== Pseudomonas aeruginosa infC Translation initiation factor IF-3 ==

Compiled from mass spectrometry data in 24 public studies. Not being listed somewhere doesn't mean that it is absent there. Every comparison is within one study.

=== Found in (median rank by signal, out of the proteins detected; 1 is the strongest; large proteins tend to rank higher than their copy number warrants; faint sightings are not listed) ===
- cultured cells (Pseudomonas aeruginosa with Pseudomonas phage WCHPA-P1) [no. 170 of 3400 (1 study)]
- intracellular in epithelial cells (Pseudomonas aeruginosa with Homo sapiens) [no. 210 of 4200 (1 study)]
- cultured cells [no. 210 of 2500 (18 studies, middle half 170 to 280)]
- cultured cells (Pseudomonas aeruginosa with Pseudomonas phage phiKZ) [no. 260 of 3000 (2 studies, 200 to 320)]

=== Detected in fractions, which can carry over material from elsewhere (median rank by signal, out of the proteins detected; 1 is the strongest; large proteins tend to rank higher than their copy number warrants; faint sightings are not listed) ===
- cultured cells, extracellular vesicles [no. 54 of 1800 (1 study)]
- cultured cells, soluble fraction [no. 110 of 2200 (1 study)]
- cultured cells, membranes [no. 180 of 3600 (1 study)]
- cultured cells, cell surface [no. 96 of 930 (1 study)]
- cultured cells, polyphosphate granule-enriched pellet [no. 150 of 720 (1 study)]

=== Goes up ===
- nutrient-replete growth vs 48 h nitrogen starvation [Pseudomonas aeruginosa UCBPP-PA14 cells in MOPS minimal medium]: 2× (n=4)